Oryza sativa Os07g0621300, Os07g0621300 protein

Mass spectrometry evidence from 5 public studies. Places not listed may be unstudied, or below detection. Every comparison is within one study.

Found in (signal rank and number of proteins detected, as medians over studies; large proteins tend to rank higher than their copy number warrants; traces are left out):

  shoot (Oryza sativa with Rhizoctonia solani) [rank 1200 of 4300 (1 study)]
  leaf [rank 1700 of 7500 (3 studies, 1500 to 1800)]
  shoot [rank 1300 of 4300 (1 study)]
  seedling [rank 1400 of 4200 (1 study)]

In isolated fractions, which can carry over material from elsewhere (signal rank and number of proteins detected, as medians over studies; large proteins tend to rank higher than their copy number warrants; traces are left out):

  shoot, extracellular vesicles [rank 760 of 3900 (1 study)]

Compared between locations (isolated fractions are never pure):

  seed vs leaf — Oryza sativa — 6.2x lower (n=3)